**Metabolites identified in mangosteen fruit (Garcinia mangostana) by positive-mode LC-MS/MS**

Mangosteen, a tropical fruit, was frozen, extracted with ethanol and analysed by reverse-phase liquid chromatography with tandem mass spectrometry in positive ion mode. Metabolites were named by comparing fragment spectra with reference libraries.

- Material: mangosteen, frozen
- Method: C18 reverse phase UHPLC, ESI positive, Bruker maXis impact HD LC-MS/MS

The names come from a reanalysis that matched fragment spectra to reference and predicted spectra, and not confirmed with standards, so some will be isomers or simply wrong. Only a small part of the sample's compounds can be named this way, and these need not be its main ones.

- Citric acid
- Pantothenic acid
- Phenylalanine
- Tryptophan
- Tyrosine

The identified compounds are common primary metabolites: citric acid, pantothenic acid and the aromatic amino acids phenylalanine, tryptophan and tyrosine. The xanthones characteristic of mangosteen are concentrated mainly in the rind, not in the edible flesh.